Title: Effect of ymcA deletion on the proteome of (p)ppGpp-deficient Bacillus subtilis in late exponential phase

A Bacillus subtilis 168 strain unable to make (p)ppGpp was compared with the same strain additionally lacking ymcA, both grown in LB at 37 °C and sampled in late exponential phase. YmcA is a subunit of the Y-complex that confers target specificity on RNase Y, and removing (p)ppGpp eliminates the stringent response.

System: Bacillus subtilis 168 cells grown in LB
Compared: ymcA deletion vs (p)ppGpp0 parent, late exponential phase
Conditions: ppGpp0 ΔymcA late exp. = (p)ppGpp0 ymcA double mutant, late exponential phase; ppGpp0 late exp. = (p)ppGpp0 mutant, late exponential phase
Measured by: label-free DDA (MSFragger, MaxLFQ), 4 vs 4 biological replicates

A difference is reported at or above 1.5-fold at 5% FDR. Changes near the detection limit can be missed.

Of 1010 proteins compared, 102 were higher and 149 lower in “ppGpp0 ΔymcA late exp.” than in “ppGpp0 late exp.”.

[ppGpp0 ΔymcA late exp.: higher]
gene_name,protein,fold_change,consistent_replicates
yckB,Probable ABC transporter extracellular-binding protein YckB,4.1-fold,4/4
yitL,Uncharacterized protein YitL,3.3-fold,4/4
yfmM,Uncharacterized ABC transporter ATP-binding protein YfmM,3.2-fold,4/4
ydbJ,Uncharacterized ABC transporter ATP-binding protein YdbJ,3.1-fold,4/4
ytsP,Protein YtsP,3-fold,4/4
yvbT,Uncharacterized protein YvbT,3-fold,4/4
comEB,ComE operon protein 2,2.6-fold,4/4
ytsJ,Bifunctional malic/malolactic enzyme,2.6-fold,4/4
speA,Arginine decarboxylase,2.6-fold,4/4
ytpR,Putative tRNA-binding protein YtpR,2.6-fold,3/3
mccB,Cystathionine gamma-lyase,2.6-fold,4/4
bshB2,Probable N-acetyl-alpha-D-glucosaminyl L-malate deacetylase 2,2.5-fold,4/4
speE,Polyamine aminopropyltransferase,2.4-fold,4/4
tcdA,tRNA threonylcarbamoyladenosine dehydratase,2.3-fold,4/4
metK,S-adenosylmethionine synthase,2.3-fold,4/4
cshB,DEAD-box ATP-dependent RNA helicase CshB,2.2-fold,4/4
dltA,D-alanine--D-alanyl carrier protein ligase,2.2-fold,4/4
fhuD,Iron(3+)-hydroxamate-binding protein FhuD,2.2-fold,4/4
yfmL,Probable ATP-dependent RNA helicase YfmL,2.1-fold,4/4
yppE,Uncharacterized protein YppE,2.1-fold,4/4
ydiF,Putative ATP-binding protein YdiF,2.1-fold,4/4
ruvA,Holliday junction branch migration complex subunit RuvA,2.1-fold,4/4
yccF,Uncharacterized protein YccF,2-fold,4/4
murAA,UDP-N-acetylglucosamine 1-carboxyvinyltransferase 1,2-fold,4/4
yfjO,Uncharacterized RNA methyltransferase YfjO,2-fold,4/4
thyA1,Thymidylate synthase 1,2-fold,4/4
sul,Dihydropteroate synthase,2-fold,4/4
mnmA,tRNA-specific 2-thiouridylase MnmA,2-fold,4/4
apt,Adenine phosphoribosyltransferase,2-fold,4/4
yclJ,Uncharacterized transcriptional regulatory protein YclJ,2-fold,2/2
dltB,Teichoic acid D-alanyltransferase,2-fold,4/4
bipA,Large ribosomal subunit assembly factor BipA,2-fold,4/4
rex,Redox-sensing transcriptional repressor Rex,1.9-fold,4/4
mltG,Endolytic murein transglycosylase,1.9-fold,4/4
ylyB,Uncharacterized RNA pseudouridine synthase YlyB,1.9-fold,4/4
yqfW,Putative nucleotidase YqfW,1.9-fold,3/3
ytfP,Uncharacterized protein YtfP,1.9-fold,4/4
hemC,Porphobilinogen deaminase,1.9-fold,4/4
pxpA,5-oxoprolinase subunit A,1.9-fold,4/4
trmR,tRNA 5-hydroxyuridine methyltransferase,1.9-fold,4/4
trhP1,tRNA hydroxylation protein P1,1.9-fold,4/4
dnaC,Replicative DNA helicase DnaC,1.8-fold,3/3
mreB,Cell shape-determining protein MreB,1.8-fold,4/4
ruvB,Holliday junction branch migration complex subunit RuvB,1.8-fold,4/4
ispH,4-hydroxy-3-methylbut-2-enyl diphosphate reductase,1.8-fold,4/4
trhP2,tRNA hydroxylation protein P2,1.8-fold,4/4
rluB,Ribosomal large subunit pseudouridine synthase B,1.8-fold,4/4
prfA,Peptide chain release factor 1,1.8-fold,4/4
mreC,Cell shape-determining protein MreC,1.8-fold,4/4
htrB,Serine protease Do-like HtrB,1.8-fold,4/4
mnmE,tRNA modification GTPase MnmE,1.8-fold,4/4
udk,Uridine kinase,1.8-fold,4/4
speB,Agmatinase,1.8-fold,4/4
trhO,tRNA uridine(34) hydroxylase,1.8-fold,4/4
ywzC,UPF0741 protein YwzC,1.8-fold,4/4
dltD,Protein DltD,1.8-fold,4/4
tagD,Glycerol-3-phosphate cytidylyltransferase,1.8-fold,4/4
alsT,Amino-acid carrier protein AlsT,1.7-fold,4/4
thiI,Probable tRNA sulfurtransferase,1.7-fold,4/4
ykpA,Uncharacterized ABC transporter ATP-binding protein YkpA,1.7-fold,4/4
asnB,Asparagine synthetase [glutamine-hydrolyzing] 1,1.7-fold,4/4
dus2,Probable tRNA-dihydrouridine synthase 2,1.7-fold,4/4
queA,S-adenosylmethionine:tRNA ribosyltransferase-isomerase,1.7-fold,4/4
ltaS1,Lipoteichoic acid synthase 1,1.7-fold,4/4
nfo,Probable endonuclease 4,1.7-fold,4/4
ddl,D-alanine--D-alanine ligase,1.7-fold,4/4
yjoB,Uncharacterized ATPase YjoB,1.7-fold,4/4
mreBH,Cell shape-determining protein MreBH,1.7-fold,4/4
yloC,Endoribonuclease YloC,1.7-fold,4/4
fabHA,Beta-ketoacyl-[acyl-carrier-protein] synthase III 1,1.6-fold,4/4
rqcP,RQC P-site tRNA stabilizing factor,1.6-fold,4/4
msrA,Peptide methionine sulfoxide reductase MsrA,1.6-fold,4/4
ydiO,Type II methyltransferase M1.BsuMI,1.6-fold,4/4
menF,Isochorismate synthase MenF,1.6-fold,4/4
ypuI,Uncharacterized protein YpuI,1.6-fold,4/4
yabA,Replication initiation control protein YabA,1.6-fold,4/4
menB,"1,4-dihydroxy-2-naphthoyl-CoA synthase",1.6-fold,4/4
cssR,Transcriptional regulatory protein CssR,1.6-fold,2/2
mtlD,Mannitol-1-phosphate 5-dehydrogenase,1.6-fold,4/4
leuS,Leucine--tRNA ligase,1.6-fold,4/4
menD,2-succinyl-5-enolpyruvyl-6-hydroxy-3-cyclohexene-1-carboxylate synthase,1.6-fold,4/4
folB,Dihydroneopterin aldolase,1.6-fold,4/4
dck,Deoxyadenosine/deoxycytidine kinase,1.6-fold,4/4
hslO,33 kDa chaperonin,1.5-fold,4/4
pyrG,CTP synthase,1.5-fold,4/4
ispG,4-hydroxy-3-methylbut-2-en-1-yl diphosphate synthase (flavodoxin),1.5-fold,4/4
sftA,DNA translocase SftA,1.5-fold,4/4
ykaA,UPF0111 protein YkaA,1.5-fold,4/4
rqcH,Rqc2 homolog RqcH,1.5-fold,4/4
ohrR,Organic hydroperoxide resistance transcriptional regulator,1.5-fold,4/4
rplK,Large ribosomal subunit protein uL11,1.5-fold,4/4
ccpA,Catabolite control protein A,1.5-fold,4/4
msrB,Peptide methionine sulfoxide reductase MsrB,1.5-fold,4/4

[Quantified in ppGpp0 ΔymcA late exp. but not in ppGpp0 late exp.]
gene_name,description,replicates_detected
cotE,Spore coat protein E,4/4
yhbJ,Putative efflux system component YhbJ,4/4
yheG,Uncharacterized protein YheG,4/4
trpA,Tryptophan synthase alpha chain,4/4
yebC,Uncharacterized protein YebC,4/4
trpB,Tryptophan synthase beta chain,4/4
yetN,Uncharacterized protein YetN,4/4
smpB,SsrA-binding protein,4/4
yueE,Putative phosphohydrolase YueE,4/4

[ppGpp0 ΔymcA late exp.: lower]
gene,name,fold_change,consistent_replicates
gsiB,Glucose starvation-inducible protein B,7-fold,4/4
spoVG,Putative septation protein SpoVG,5.4-fold,4/4
purH,Bifunctional purine biosynthesis protein PurH,5.4-fold,4/4
dctA,C4-dicarboxylate transport protein,4.9-fold,4/4
purC,Phosphoribosylaminoimidazole-succinocarboxamide synthase,4.3-fold,3/3
gspA,General stress protein A,4.2-fold,4/4
purD,Phosphoribosylamine--glycine ligase,3.9-fold,2/2
lutC,Lactate utilization protein C,3.9-fold,4/4
ykoM,Uncharacterized HTH-type transcriptional regulator YkoM,3.8-fold,3/3
icd,Isocitrate dehydrogenase [NADP],3.7-fold,4/4
purL,Phosphoribosylformylglycinamidine synthase subunit PurL,3.7-fold,3/3
sucC,Succinate--CoA ligase [ADP-forming] subunit beta,3.6-fold,4/4
lutA,Lactate utilization protein A,3.5-fold,4/4
sucD,Succinate--CoA ligase [ADP-forming] subunit alpha,3.4-fold,4/4
purA,Adenylosuccinate synthetase,3.4-fold,4/4
spoVS,Stage V sporulation protein S,3.4-fold,3/3
citB,Aconitate hydratase A,3.3-fold,4/4
ydaG,General stress protein 26,3.3-fold,4/4
odhA,2-oxoglutarate dehydrogenase E1 component,3.2-fold,4/4
odhB,Dihydrolipoyllysine-residue succinyltransferase component of 2-oxoglutarate dehydrogenase complex,3.1-fold,4/4
glpX,"Fructose-1,6-bisphosphatase class 2",3.1-fold,4/4
ald,Alanine dehydrogenase,3.1-fold,4/4
dps,General stress protein 20U,3-fold,4/4
lutB,Lactate utilization protein B,3-fold,4/4
nadK2,NAD kinase 2,3-fold,3/3
wapA,tRNA nuclease WapA,3-fold,4/4
citZ,Citrate synthase 2,3-fold,4/4
gapB,Glyceraldehyde-3-phosphate dehydrogenase 2,3-fold,4/4
mgsR,Regulatory protein MgsR,2.9-fold,4/4
yutJ,NADH dehydrogenase-like protein YutJ,2.8-fold,4/4
dhaS,Putative aldehyde dehydrogenase DhaS,2.8-fold,2/2
sdhA,Succinate dehydrogenase flavoprotein subunit,2.8-fold,4/4
rocA,1-pyrroline-5-carboxylate dehydrogenase,2.7-fold,4/4
ctc,General stress protein Ctc,2.7-fold,4/4
iolW,scyllo-inositol 2-dehydrogenase (NADP(+)) IolW,2.7-fold,4/4
pckA,Phosphoenolpyruvate carboxykinase (ATP),2.7-fold,4/4
ndk,Nucleoside diphosphate kinase,2.6-fold,4/4
yjbM,GTP pyrophosphokinase YjbM,2.6-fold,4/4
mdh,Malate dehydrogenase,2.5-fold,4/4
ydaP,Putative thiamine pyrophosphate-containing protein YdaP,2.5-fold,2/2
yrbE,Uncharacterized oxidoreductase YrbE,2.5-fold,2/2
sunI,Sublancin immunity protein SunI,2.5-fold,4/4
hag,Flagellin,2.5-fold,4/4
dhbC,Isochorismate synthase DhbC,2.5-fold,4/4
yfkM,General stress protein 18,2.5-fold,4/4
katE,Catalase-2,2.4-fold,4/4
katX,Catalase X,2.4-fold,4/4
ridA,2-iminobutanoate/2-iminopropanoate deaminase,2.3-fold,4/4
ohrB,Organic hydroperoxide resistance protein OhrB,2.3-fold,3/3
rocG,Catabolic NAD-specific glutamate dehydrogenase RocG,2.3-fold,2/2
srfAD,Surfactin synthase thioesterase subunit,2.3-fold,4/4
xylA,Xylose isomerase,2.3-fold,4/4
iolA,Malonate-semialdehyde dehydrogenase,2.3-fold,3/3
buk,Probable butyrate kinase,2.2-fold,2/2
yhdN,Aldo-keto reductase YhdN,2.2-fold,2/2
yhcX,Probable hydrolase YhcX,2.2-fold,3/3
metQ,Methionine-binding lipoprotein MetQ,2.2-fold,4/4
feuA,Iron-uptake system-binding protein,2.2-fold,4/4
ytxH,Uncharacterized protein YtxH,2.2-fold,4/4
pepT,Peptidase T,2.2-fold,4/4
galK,Galactokinase,2.1-fold,3/3
darB,Cyclic di-AMP receptor B,2.1-fold,4/4
murAB,UDP-N-acetylglucosamine 1-carboxyvinyltransferase 2,2.1-fold,4/4
ycsA,Probable tartrate dehydrogenase/decarboxylase,2.1-fold,4/4
purE,N5-carboxyaminoimidazole ribonucleotide mutase,2.1-fold,3/3
sdhB,Succinate dehydrogenase iron-sulfur subunit,2.1-fold,4/4
galT,Galactose-1-phosphate uridylyltransferase,2.1-fold,2/2
rpmE2,Large ribosomal subunit protein bL31B,2.1-fold,4/4
rsbX,Phosphoserine phosphatase RsbX,2.1-fold,2/2
sppA,Putative signal peptide peptidase SppA,2-fold,3/3
yjcG,Putative phosphoesterase YjcG,2-fold,4/4
sigB,RNA polymerase sigma-B factor,2-fold,4/4
kbl,8-amino-7-oxononanoate synthase 1,2-fold,4/4
yokF,SPbeta prophage-derived endonuclease YokF,2-fold,4/4
cysK,Cysteine synthase,1.9-fold,4/4
phoH,PhoH-like protein,1.9-fold,3/3
dhbB,Isochorismatase,1.9-fold,2/2
dhbA,"2,3-dihydro-2,3-dihydroxybenzoate dehydrogenase",1.9-fold,3/3
glcD,Glycolate oxidase subunit GlcD,1.8-fold,4/4
yvcT,Probable 2-ketogluconate reductase,1.8-fold,4/4
ribBA,Riboflavin biosynthesis protein RibBA,1.8-fold,4/4
ytxG,UPF0478 protein YtxG,1.8-fold,3/3
yjbC,Putative acetyltransferase YjbC,1.8-fold,4/4
rbsD,D-ribose pyranase,1.8-fold,4/4
glyA,Serine hydroxymethyltransferase,1.8-fold,4/4
yhaH,Uncharacterized membrane protein YhaH,1.8-fold,4/4
ygxA,Uncharacterized protein YgxA,1.8-fold,4/4
ysnA,dITP/XTP pyrophosphatase,1.8-fold,4/4
hprK,HPr kinase/phosphorylase,1.8-fold,3/3
cheY,Chemotaxis protein CheY,1.8-fold,3/3
srfAA,Surfactin synthase subunit 1,1.8-fold,4/4
yvyD,Ribosome hibernation promotion factor,1.7-fold,4/4
rbsA,Ribose import ATP-binding protein RbsA,1.7-fold,4/4
rbsB,Ribose import binding protein RbsB,1.7-fold,4/4
crh,HPr-like protein Crh,1.7-fold,4/4
etfA,Electron transfer flavoprotein subunit alpha,1.7-fold,2/2
folD,Bifunctional protein FolD,1.7-fold,4/4
aspB,Aspartate aminotransferase,1.7-fold,4/4
yvdD,LOG family protein YvdD,1.7-fold,2/2
yhcW,Putative phosphatase YhcW,1.7-fold,2/2
ydjO,Uncharacterized protein YdjO,1.7-fold,4/4
srfAC,Surfactin synthase subunit 3,1.7-fold,4/4
yybJ,Uncharacterized ABC transporter ATP-binding protein YybJ,1.7-fold,4/4
yfmC,Fe(3+)-citrate-binding protein YfmC,1.7-fold,4/4
ylaL,Uncharacterized protein YlaL,1.7-fold,4/4
bfmBC,Dihydrolipoyl dehydrogenase,1.7-fold,4/4
yxiE,Universal stress protein YxiE,1.7-fold,4/4
infA,Translation initiation factor IF-1,1.7-fold,4/4
hfq,RNA-binding protein Hfq,1.7-fold,4/4
oppA,Oligopeptide-binding protein OppA,1.7-fold,4/4
yvrC,Uncharacterized ABC transporter substrate-binding lipoprotein YvrC,1.6-fold,3/3
yrbF,Sec translocon accessory complex subunit YrbF,1.6-fold,4/4
glmU,Bifunctional protein GlmU,1.6-fold,4/4
pheA,Prephenate dehydratase,1.6-fold,3/3
ymxG,Uncharacterized zinc protease YmxG,1.6-fold,4/4
glnA,Glutamine synthetase,1.6-fold,4/4
rbsK,Ribokinase,1.6-fold,4/4
srfAB,Surfactin synthase subunit 2,1.6-fold,4/4
miaB,tRNA-2-methylthio-N(6)-dimethylallyladenosine synthase,1.6-fold,4/4
brxC,Monothiol bacilliredoxin BrxC,1.6-fold,3/3
moaB,Molybdenum cofactor biosynthesis protein B,1.6-fold,4/4
upp,Uracil phosphoribosyltransferase,1.6-fold,4/4
rocD,Ornithine aminotransferase,1.6-fold,4/4
glmS,Glutamine--fructose-6-phosphate aminotransferase [isomerizing],1.6-fold,4/4
hit,Protein hit,1.6-fold,4/4
soj,Sporulation initiation inhibitor protein Soj,1.6-fold,4/4
azr,FMN-dependent NADPH-azoreductase,1.6-fold,4/4
rocF,Arginase,1.6-fold,4/4
map,Methionine aminopeptidase 1,1.6-fold,4/4
secY,Protein translocase subunit SecY,1.6-fold,4/4
parE,DNA topoisomerase 4 subunit B,1.6-fold,4/4
yusV,Probable siderophore transport system ATP-binding protein YusV,1.6-fold,4/4
purB,Adenylosuccinate lyase,1.5-fold,4/4
yqiS,Probable phosphate butyryltransferase,1.5-fold,4/4
hmoB,Heme-degrading monooxygenase HmoB,1.5-fold,4/4
yvyI,Putative mannose-6-phosphate isomerase YvyI,1.5-fold,3/3
tagU,Polyisoprenyl-teichoic acid--peptidoglycan teichoic acid transferase TagU,1.5-fold,4/4
gcvPA,Probable glycine dehydrogenase (decarboxylating) subunit 1,1.5-fold,2/2
gcvT,Aminomethyltransferase,1.5-fold,4/4
uppS,Isoprenyl transferase,1.5-fold,4/4
mtnA,Methylthioribose-1-phosphate isomerase,1.5-fold,2/2
yknX,Putative efflux system component YknX,1.5-fold,2/2
yqfL,"Putative pyruvate, phosphate dikinase regulatory protein",1.5-fold,4/4
ribH,"6,7-dimethyl-8-ribityllumazine synthase",1.5-fold,4/4

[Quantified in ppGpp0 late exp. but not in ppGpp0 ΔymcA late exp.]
symbol,description,replicates_detected
lytF,Peptidoglycan endopeptidase LytF,4/4
ytzE,Uncharacterized HTH-type transcriptional regulator YtzE,4/4
ymcA,Uncharacterized protein YmcA,4/4
ybyB,Uncharacterized protein YbyB,4/4
tdh,L-threonine 3-dehydrogenase,4/4

YmcA is not detected in the double mutant. Purine biosynthesis enzymes (PurA, PurC, PurD, PurH, PurL), TCA cycle enzymes (CitB, CitZ, Icd, OdhA, OdhB, SucC, SucD) and the lactate utilisation proteins LutA, LutB and LutC fall, while tryptophan synthase subunits TrpA and TrpB are detected only in the double mutant.